cct5 T-complex protein 1 subunit epsilon, Xenopus tropicalis

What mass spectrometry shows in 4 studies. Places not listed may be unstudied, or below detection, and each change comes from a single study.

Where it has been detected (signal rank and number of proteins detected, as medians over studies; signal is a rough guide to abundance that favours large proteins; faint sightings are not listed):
- embryo — no. 46 of 1900 (1 study)
- toe tip — no. 250 of 2300 (1 study)
- toe tip with claw — no. 410 of 2100 (1 study)
- back skin — no. 560 of 2100 (1 study)

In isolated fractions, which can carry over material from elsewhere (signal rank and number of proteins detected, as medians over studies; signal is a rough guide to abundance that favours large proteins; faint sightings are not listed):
- skin, stratum corneum — no. 290 of 1200 (1 study)

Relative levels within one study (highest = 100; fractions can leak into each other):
- toe tip 100, toe tip with claw 61, back skin 36

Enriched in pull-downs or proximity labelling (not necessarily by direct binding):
- HA-E2f1 pull-down vs control pull-down, in anti-HA immunoprecipitates from stage 8 Xenopus tropicalis embryos: 3.7× (n=2)

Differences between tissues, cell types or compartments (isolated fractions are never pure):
- clawless outer toe tips vs back skin, in Xenopus tropicalis: 2.6× higher (n=3)